Cupriavidus metallidurans Rmet_0819 (Putative acyl-CoA transferase/carnitine dehydratase)

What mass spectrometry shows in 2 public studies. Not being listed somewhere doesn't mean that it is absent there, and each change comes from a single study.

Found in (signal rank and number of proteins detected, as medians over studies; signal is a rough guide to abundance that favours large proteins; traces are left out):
• cultured cells  no. 770 of 1900 (2 studies, 640 to 910)

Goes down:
• Cupriavidus metallidurans CH34 cells in mineral water | copper ions (2 days) vs untreated | 2.1x (n=3)
• Cupriavidus metallidurans CH34 cells in mineral water | copper ions (3 days) vs untreated | 2.7x (n=3)